## gyrB DNA gyrase subunit B (EC 5.6.2.2) in Bacteroides thetaiotaomicron

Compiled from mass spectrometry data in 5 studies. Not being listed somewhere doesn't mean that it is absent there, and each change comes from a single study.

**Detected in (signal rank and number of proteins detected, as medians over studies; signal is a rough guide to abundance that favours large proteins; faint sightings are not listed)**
* cultured cells; #270 of 1900 (4 studies, 230 to 330)
* cultured cells (Bacteroides thetaiotaomicron with Agathobacter rectalis); #280 of 2000 (1 study)

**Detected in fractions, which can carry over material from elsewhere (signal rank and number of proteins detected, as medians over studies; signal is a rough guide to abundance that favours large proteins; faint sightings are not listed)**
* cultured cells, membranes; #370 of 3200 (1 study)

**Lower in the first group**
* Bacteroides thetaiotaomicron VPI-5482 cultures in minimal medium; egg-white protein vs glucose as sole carbon source: 1.7-fold (n=3)
* Bacteroides thetaiotaomicron VPI-5482 cultures in minimal medium; mucin vs glucose as sole carbon source: 1.6-fold (n=3)
* Bacteroides thetaiotaomicron VPI-5482 cultures in minimal medium; soy protein vs glucose as sole carbon source: 1.5-fold (n=3)